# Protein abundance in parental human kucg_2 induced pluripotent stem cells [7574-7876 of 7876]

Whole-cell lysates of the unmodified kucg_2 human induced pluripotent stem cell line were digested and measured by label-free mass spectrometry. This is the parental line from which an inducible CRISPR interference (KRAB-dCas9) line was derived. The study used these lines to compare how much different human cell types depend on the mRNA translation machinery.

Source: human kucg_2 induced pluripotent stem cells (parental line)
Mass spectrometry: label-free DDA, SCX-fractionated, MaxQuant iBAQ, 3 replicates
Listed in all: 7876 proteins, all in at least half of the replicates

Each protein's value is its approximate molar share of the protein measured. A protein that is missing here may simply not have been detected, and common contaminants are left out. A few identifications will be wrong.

symbol	description	share (ppm)	found_in
TARS3	Threonine--tRNA ligase 2, cytoplasmic	0.31	3/3
MIER2	Mesoderm induction early response protein 2	0.31	2/3
N4BP2L2	NEDD4-binding protein 2-like 2	0.31	3/3
PARP4	Protein mono-ADP-ribosyltransferase PARP4	0.31	3/3
PRDM15	PR domain zinc finger protein 15	0.3	3/3
NIN	Ninein	0.3	3/3
PLXNA2	Plexin-A2	0.3	3/3
LIN54	Protein lin-54 homolog	0.3	3/3
GON4L	GON-4-like protein	0.3	3/3
KMT2B	Histone-lysine N-methyltransferase 2B	0.3	3/3
DEPDC7	DEP domain-containing protein 7	0.3	2/3
ZSCAN26	Zinc finger and SCAN domain-containing protein 26	0.3	2/3
NINL	Ninein-like protein	0.3	3/3
THBS4	Thrombospondin-4	0.3	3/3
LRRC8C	Volume-regulated anion channel subunit LRRC8C	0.3	3/3
ABCC5	ATP-binding cassette sub-family C member 5	0.3	3/3
SMYD2	N-lysine methyltransferase SMYD2	0.3	2/3
ZNF28	Zinc finger protein 28	0.29	3/3
CCDC168	Leucine-rich repeat transmembrane protein CCDC168	0.29	3/3
FAM200C	Protein FAM200C	0.29	3/3
SLC25A16	Solute carrier family 25 member 16	0.29	2/3
APEX2	DNA-(apurinic or apyrimidinic site) endonuclease 2	0.29	2/3
IFT122	Intraflagellar transport protein 122 homolog	0.29	3/3
MARVELD2	MARVEL domain-containing protein 2	0.29	2/3
KIAA1549	UPF0606 protein KIAA1549	0.29	2/3
VAV3	Guanine nucleotide exchange factor VAV3	0.29	3/3
SIL1	Nucleotide exchange factor SIL1	0.29	2/3
ABCD1	ATP-binding cassette sub-family D member 1	0.29	2/3
MCM9	DNA helicase MCM9	0.29	3/3
RHBDF2	Inactive rhomboid protein 2	0.29	2/3
TRPM7	Transient receptor potential cation channel subfamily M member 7	0.28	3/3
PPFIBP2	Liprin-beta-2	0.28	3/3
BBX	HMG box transcription factor BBX	0.28	2/3
IPMK	Inositol polyphosphate multikinase	0.28	3/3
NFKB2	Nuclear factor NF-kappa-B p100 subunit	0.28	3/3
ZNF219	Zinc finger protein 219	0.28	3/3
RFX3	Transcription factor RFX3	0.28	3/3
IRX2	Iroquois-class homeodomain protein IRX-2	0.28	2/3
STK35	Serine/threonine-protein kinase 35	0.28	2/3
ASNSD1	Asparagine synthetase domain-containing protein 1	0.28	3/3
NBEAL2	Neurobeachin-like protein 2	0.28	3/3
PLEKHA6	Pleckstrin homology domain-containing family A member 6	0.28	3/3
TBC1D10A	TBC1 domain family member 10A	0.28	3/3
LAMC3	Laminin subunit gamma-3	0.27	3/3
RBAK	RB-associated KRAB zinc finger protein	0.27	2/3
IPPK	Inositol-pentakisphosphate 2-kinase	0.27	3/3
BRWD1	Bromodomain and WD repeat-containing protein 1	0.27	3/3
ITSN2	Intersectin-2	0.27	2/3
DTX3L	E3 ubiquitin-protein ligase DTX3L	0.27	2/3
ITPKC	Inositol-trisphosphate 3-kinase C	0.27	3/3
BBS9	Protein PTHB1	0.27	3/3
CHD6	Chromodomain-helicase-DNA-binding protein 6	0.27	3/3
ATP2A3	Sarcoplasmic/endoplasmic reticulum calcium ATPase 3	0.27	2/3
TOPORS	E3 ubiquitin-protein ligase Topors	0.27	3/3
DMXL2	DmX-like protein 2	0.27	3/3
KIF18A	Kinesin-like protein KIF18A	0.27	3/3
COL1A2	Collagen alpha-2(I) chain	0.27	3/3
NR3C1	Glucocorticoid receptor	0.27	3/3
LENG9	Leukocyte receptor cluster member 9	0.27	3/3
TTC39B	Tetratricopeptide repeat protein 39B	0.26	2/3
TICRR	Treslin	0.26	2/3
PREX2	Phosphatidylinositol 3,4,5-trisphosphate-dependent Rac exchanger 2 protein	0.26	3/3
EGFR	Epidermal growth factor receptor	0.26	2/3
CEP152	Centrosomal protein of 152 kDa	0.26	2/3
RBM4B	RNA-binding protein 4B	0.26	3/3
RIPK4	Receptor-interacting serine/threonine-protein kinase 4	0.26	3/3
CUL7	Cullin-7	0.26	3/3
EPHB3	Ephrin type-B receptor 3	0.26	2/3
AMBRA1	Activating molecule in BECN1-regulated autophagy protein 1	0.26	3/3
CTC1	CST complex subunit CTC1	0.26	3/3
CEP135	Centrosomal protein of 135 kDa	0.26	3/3
ATAD5	ATPase family AAA domain-containing protein 5	0.26	3/3
PARP12	Protein mono-ADP-ribosyltransferase PARP12	0.26	3/3
MED13	Mediator of RNA polymerase II transcription subunit 13	0.26	3/3
FA2H	Fatty acid 2-hydroxylase	0.25	2/3
SREBF1	Sterol regulatory element-binding protein 1	0.25	2/3
NKTR	NK-tumor recognition protein	0.25	3/3
ZNF329	Zinc finger protein 329	0.25	3/3
DOCK9	Dedicator of cytokinesis protein 9	0.25	3/3
GLI3	Transcriptional activator GLI3	0.25	3/3
LCOR	Ligand-dependent corepressor	0.25	3/3
AMER1	APC membrane recruitment protein 1	0.25	3/3
STK36	Serine/threonine-protein kinase 36	0.25	3/3
ABL1	Tyrosine-protein kinase ABL1	0.25	3/3
HECA	Headcase protein homolog	0.25	2/3
WWP1	NEDD4-like E3 ubiquitin-protein ligase WWP1	0.25	2/3
GLI2	Zinc finger protein GLI2	0.24	3/3
CEP128	Centrosomal protein of 128 kDa	0.24	3/3
LIPE	Hormone-sensitive lipase	0.24	2/3
CARD11	Caspase recruitment domain-containing protein 11	0.24	3/3
CBX8	Chromobox protein homolog 8	0.24	2/3
ZNF316	Zinc finger protein 316	0.24	3/3
ZNF189	Zinc finger protein 189	0.24	2/3
SPATA2	Spermatogenesis-associated protein 2	0.24	3/3
MELTF	Melanotransferrin	0.24	3/3
PCNX3	Pecanex-like protein 3	0.24	2/3
DCLRE1A	DNA cross-link repair 1A protein	0.24	2/3
DGKE	Diacylglycerol kinase epsilon	0.24	2/3
KIF13A	Kinesin-like protein KIF13A	0.24	3/3
FAM83H	Protein FAM83H	0.24	3/3
ZCCHC14	Zinc finger CCHC-type containing 14	0.24	3/3
ICE1	Little elongation complex subunit 1	0.24	3/3
TSHZ3	Teashirt homolog 3	0.24	2/3
POLQ	DNA polymerase theta	0.24	2/3
LSM11	U7 snRNA-associated Sm-like protein LSm11	0.24	2/3
MMP25	Matrix metalloproteinase-25	0.24	2/3
SNX19	Sorting nexin-19	0.24	3/3
TPGS1	Tubulin polyglutamylase complex subunit 1	0.23	2/3
GTF3A	Transcription factor IIIA	0.23	3/3
MTBP	Mdm2-binding protein	0.23	3/3
ZNF507	Zinc finger protein 507	0.23	2/3
ARHGEF6	Rho guanine nucleotide exchange factor 6	0.23	2/3
MMP2	72 kDa type IV collagenase	0.23	2/3
ARHGAP45	Rho GTPase-activating protein 45	0.23	2/3
ZNF148	Zinc finger protein 148	0.23	3/3
CNTRL	Centriolin	0.23	3/3
EEPD1	Endonuclease/exonuclease/phosphatase family domain-containing protein 1	0.23	3/3
AP3B2	AP-3 complex subunit beta-2	0.23	3/3
HJURP	Holliday junction recognition protein	0.22	2/3
EPG5	Ectopic P granules protein 5 homolog	0.22	3/3
LRP6	Low-density lipoprotein receptor-related protein 6	0.22	3/3
KLF4	Krueppel-like factor 4	0.22	2/3
NDST1	Bifunctional heparan sulfate N-deacetylase/N-sulfotransferase 1	0.22	3/3
MED13L	Mediator of RNA polymerase II transcription subunit 13-like	0.22	2/3
PDE3B	cGMP-inhibited 3',5'-cyclic phosphodiesterase 3B	0.22	2/3
ITPRIPL1	Inositol 1,4,5-trisphosphate receptor-interacting protein-like 1	0.22	3/3
LRRC49	Leucine-rich repeat-containing protein 49	0.22	2/3
ALPK3	Alpha-protein kinase 3	0.22	3/3
CCDC102A	Coiled-coil domain-containing protein 102A	0.22	2/3
RNF149	E3 ubiquitin-protein ligase RNF149	0.22	2/3
ZNF142	Zinc finger protein 142	0.22	2/3
RAB11FIP2	Rab11 family-interacting protein 2	0.22	2/3
BLTP3B	Bridge-like lipid transfer protein family member 3B	0.21	3/3
PHF20L1	PHD finger protein 20-like protein 1	0.21	3/3
SMURF2	E3 ubiquitin-protein ligase SMURF2	0.21	3/3
PRAG1	Inactive tyrosine-protein kinase PRAG1	0.21	3/3
APC	Adenomatous polyposis coli protein	0.21	3/3
CTTNBP2	Cortactin-binding protein 2	0.21	3/3
MAP3K21	Mitogen-activated protein kinase kinase kinase 21	0.21	3/3
TTC12	Tetratricopeptide repeat protein 12	0.21	3/3
ZUP1	Zinc finger-containing ubiquitin peptidase 1	0.21	3/3
ANKRD50	Ankyrin repeat domain-containing protein 50	0.21	3/3
SMTN	Smoothelin	0.2	2/3
AKAP6	A-kinase anchor protein 6	0.2	3/3
CDC42BPA	Serine/threonine-protein kinase MRCK alpha	0.2	3/3
RBBP8	DNA endonuclease RBBP8	0.2	3/3
BTN2A1	Butyrophilin subfamily 2 member A1	0.2	2/3
TMEM131L	Transmembrane protein 131-like	0.2	3/3
ZDBF2	DBF4-type zinc finger-containing protein 2	0.2	2/3
PPP3CC	Serine/threonine-protein phosphatase 2B catalytic subunit gamma isoform	0.2	2/3
CIC	Protein capicua homolog	0.2	3/3
CEP350	Centrosome-associated protein 350	0.2	3/3
OPHN1	Oligophrenin-1	0.2	2/3
ZFYVE16	Zinc finger FYVE domain-containing protein 16	0.2	3/3
TTC7A	Tetratricopeptide repeat protein 7A	0.19	2/3
CADPS2	Calcium-dependent secretion activator 2	0.19	3/3
KAT6B	Histone acetyltransferase KAT6B	0.19	3/3
CDT1	DNA replication factor Cdt1	0.19	2/3
ADAMTS7	A disintegrin and metalloproteinase with thrombospondin motifs 7	0.19	3/3
EBF3/EBF1	Transcription factor COE3	0.19	2/3
MYORG	Myogenesis-regulating glycosidase	0.19	2/3
STIM1	Stromal interaction molecule 1	0.19	3/3
RPS6KA4	Ribosomal protein S6 kinase alpha-4	0.19	3/3
TACC1	Transforming acidic coiled-coil-containing protein 1	0.19	3/3
PEAK1	Inactive tyrosine-protein kinase PEAK1	0.19	3/3
CEP250	Centrosome-associated protein CEP250	0.19	3/3
ARHGAP23	Rho GTPase-activating protein 23	0.19	3/3
ANK1	Ankyrin-1	0.19	3/3
PTPRJ	Receptor-type tyrosine-protein phosphatase eta	0.19	3/3
STXBP5	Syntaxin-binding protein 5	0.19	3/3
CNTROB	Centrobin	0.18	2/3
RGL2	Ral guanine nucleotide dissociation stimulator-like 2	0.18	2/3
REXO1	RNA exonuclease 1 homolog	0.18	3/3
ZNF184	Zinc finger protein 184	0.18	2/3
ZNF800	Zinc finger protein 800	0.18	2/3
TBC1D2B	TBC1 domain family member 2B	0.18	3/3
ITGA1	Integrin alpha-1	0.18	3/3
HECTD4	Probable E3 ubiquitin-protein ligase HECTD4	0.18	2/3
TADA2A	Transcriptional adapter 2-alpha	0.18	2/3
ARHGEF12	Rho guanine nucleotide exchange factor 12	0.18	3/3
BRCA1	Breast cancer type 1 susceptibility protein	0.18	3/3
HROB	Homologous recombination OB-fold protein	0.18	2/3
NR2C2	Nuclear receptor subfamily 2 group C member 2	0.17	3/3
DIS3L	DIS3-like exonuclease 1	0.17	3/3
MTMR3	Phosphatidylinositol-3,5-bisphosphate 3-phosphatase MTMR3	0.17	3/3
ALMS1	Centrosome-associated protein ALMS1	0.17	3/3
AFF1	AF4/FMR2 family member 1	0.17	3/3
ERBIN	Erbin	0.17	3/3
UTY	Histone demethylase UTY	0.17	2/3
EXO1	Exonuclease 1	0.17	2/3
ZFAT	Zinc finger protein ZFAT	0.17	2/3
IFT140	Intraflagellar transport protein 140 homolog	0.17	3/3
VPS8	Vacuolar protein sorting-associated protein 8 homolog	0.17	3/3
DOT1L	Histone-lysine N-methyltransferase, H3 lysine-79 specific	0.17	3/3
PAN2	PAN2-PAN3 deadenylation complex catalytic subunit PAN2	0.16	3/3
DEPDC5	GATOR1 complex protein DEPDC5	0.16	3/3
FHIP1B	FHF complex subunit HOOK-interacting protein 1B	0.16	3/3
ZNFX1	NFX1-type zinc finger-containing protein 1	0.16	3/3
PIK3C2B	Phosphatidylinositol 4-phosphate 3-kinase C2 domain-containing subunit beta	0.16	3/3
ZBED4	Zinc finger BED domain-containing protein 4	0.16	3/3
DCAF5	DDB1- and CUL4-associated factor 5	0.16	3/3
FBXO38	F-box only protein 38	0.16	2/3
PER1	Period circadian protein homolog 1	0.16	2/3
ADAMTS19	A disintegrin and metalloproteinase with thrombospondin motifs 19	0.16	2/3
NCOA7	Nuclear receptor coactivator 7	0.16	3/3
CKAP2L	Cytoskeleton-associated protein 2-like	0.16	3/3
MVB12B	Multivesicular body subunit 12B	0.16	2/3
STIL	SCL-interrupting locus protein	0.15	3/3
AMOTL1	Angiomotin-like protein 1	0.15	2/3
COLGALT2	Procollagen galactosyltransferase 2	0.15	2/3
ATP7B	Copper-transporting ATPase 2	0.15	2/3
DOCK6	Dedicator of cytokinesis protein 6	0.15	3/3
LRP8	Low-density lipoprotein receptor-related protein 8	0.15	3/3
C2CD3	C2 domain-containing protein 3	0.15	3/3
CEP104	Centrosomal protein of 104 kDa	0.15	3/3
FYCO1	FYVE and coiled-coil domain-containing protein 1	0.15	2/3
CEP120	Centrosomal protein of 120 kDa	0.15	2/3
RTEL1	Regulator of telomere elongation helicase 1	0.15	2/3
ATP9B	Probable phospholipid-transporting ATPase IIB	0.15	2/3
PPRC1	Peroxisome proliferator-activated receptor gamma coactivator-related protein 1	0.15	3/3
ZNF84	Zinc finger protein 84	0.15	2/3
COL5A2	Collagen alpha-2(V) chain	0.15	2/3
TBC1D8	TBC1 domain family member 8	0.14	3/3
ANKRD11	Ankyrin repeat domain-containing protein 11	0.14	3/3
ZNF292	Zinc finger protein 292	0.14	3/3
ZER1	Protein zer-1 homolog	0.14	3/3
VPS13B	Intermembrane lipid transfer protein VPS13B	0.14	3/3
CCP110	Centriolar coiled-coil protein of 110 kDa	0.14	2/3
CHD3	Chromodomain-helicase-DNA-binding protein 3	0.14	3/3
CELSR2	Cadherin EGF LAG seven-pass G-type receptor 2	0.13	3/3
MEGF8	Multiple epidermal growth factor-like domains protein 8	0.13	3/3
GALNT6	Polypeptide N-acetylgalactosaminyltransferase 6	0.13	2/3
AMPH	Amphiphysin	0.13	3/3
ZFYVE26	Zinc finger FYVE domain-containing protein 26	0.13	3/3
PRR14	Proline-rich protein 14	0.13	3/3
DOP1B	Protein DOP1B	0.13	3/3
MTFMT	Methionyl-tRNA formyltransferase, mitochondrial	0.13	2/3
FGD5	FYVE, RhoGEF and PH domain-containing protein 5	0.12	3/3
DNAJC6	Auxilin	0.12	2/3
ADGRL1	Adhesion G protein-coupled receptor L1	0.12	2/3
VPS13D	Intermembrane lipid transfer protein VPS13D	0.12	3/3
TARBP1	tRNA (guanosine(18)-2'-O)-methyltransferase TARBP1	0.12	3/3
FIGN	Fidgetin	0.12	2/3
CEP112	Centrosomal protein of 112 kDa	0.12	3/3
MYO5C	Unconventional myosin-Vc	0.12	3/3
AASDH	Beta-alanine-activating enzyme	0.12	2/3
AKAP11	A-kinase anchor protein 11	0.12	3/3
NPHP4	Nephrocystin-4	0.12	3/3
SIMC1	SUMO-interacting motif-containing protein 1	0.12	2/3
GRK3	G protein-coupled receptor kinase 3	0.12	2/3
KICS2	KICSTOR subunit 2	0.11	2/3
VWA3B	von Willebrand factor A domain-containing protein 3B	0.11	2/3
FAM135A	Protein FAM135A	0.11	3/3
ZMYM6	Zinc finger MYM-type protein 6	0.11	3/3
EVI5	Ecotropic viral integration site 5 protein homolog	0.11	2/3
PREX1	Phosphatidylinositol 3,4,5-trisphosphate-dependent Rac exchanger 1 protein	0.11	3/3
ERCC6	DNA excision repair protein ERCC-6	0.11	3/3
NFATC1	Nuclear factor of activated T-cells, cytoplasmic 1	0.11	2/3
NCOA3	Nuclear receptor coactivator 3	0.11	2/3
WDR25	WD repeat-containing protein 25	0.11	2/3
CHD9	Chromodomain-helicase-DNA-binding protein 9	0.11	2/3
PIK3CA	Phosphatidylinositol 4,5-bisphosphate 3-kinase catalytic subunit alpha isoform	0.11	2/3
DENND4B	DENN domain-containing protein 4B	0.1	2/3
NBEAL1	Neurobeachin-like protein 1	0.1	2/3
OSBPL6	Oxysterol-binding protein-related protein 6	0.1	3/3
IFT172	Intraflagellar transport protein 172 homolog	0.1	3/3
SETD1B	Histone-lysine N-methyltransferase SETD1B	0.1	2/3
ZYG11A	Protein zyg-11 homolog A	0.1	2/3
TRMT44	Probable tRNA (uracil-O(2)-)-methyltransferase	0.1	2/3
VGF	Neurosecretory protein VGF	0.1	2/3
ANKH	Mineralization regulator ANKH	0.098	2/3
CPAP	Centrosomal P4.1-associated protein	0.096	3/3
TANC2	Protein TANC2	0.095	3/3
CDKL5	Cyclin-dependent kinase-like 5	0.093	2/3
ZFHX2	Zinc finger homeobox protein 2	0.093	3/3
PLCL2	Inactive phospholipase C-like protein 2	0.092	2/3
RGPD6	RANBP2 like and GRIP domain containing 6	0.092	3/3
DOP1A	Protein DOP1A	0.088	3/3
SZT2	KICSTOR complex protein SZT2	0.086	3/3
MYO5B	Unconventional myosin-Vb	0.085	2/3
DISP1	Protein dispatched homolog 1	0.085	2/3
TATDN2	3'-5' RNA nuclease TATDN2	0.084	2/3
UVSSA	UV-stimulated scaffold protein A	0.083	2/3
MOCOS	Molybdenum cofactor sulfurase	0.082	2/3
HELZ2	3'-5' exoribonuclease HELZ2	0.081	3/3
PRDM2	PR domain zinc finger protein 2	0.081	2/3
LTBP1	Latent-transforming growth factor beta-binding protein 1	0.079	2/3
CEP290	Centrosomal protein of 290 kDa	0.077	3/3
WWC2	Protein WWC2	0.077	3/3
SDK2	Protein sidekick-2	0.076	3/3
MYO9A	Unconventional myosin-IXa	0.076	2/3
ASH1L	Histone-lysine N-methyltransferase ASH1L	0.071	2/3
SYNJ1	Synaptojanin-1	0.07	2/3
LIFR	Leukemia inhibitory factor receptor	0.07	2/3
BBS2	BBSome complex member BBS2	0.066	2/3
SCARF2	Scavenger receptor class F member 2	0.056	2/3
CHSY3	Chondroitin sulfate synthase 3	0.055	2/3
TTC28	Tetratricopeptide repeat protein 28	0.045	3/3
ATXN7	Ataxin-7	0.042	2/3
ADGRV1	Adhesion G-protein coupled receptor V1	0.039	3/3
TNC	Tenascin	0.036	2/3
ZFPM1	Zinc finger protein ZFPM1	0.03	2/3
CRYBG3	Very large A-kinase anchor protein	0.03	3/3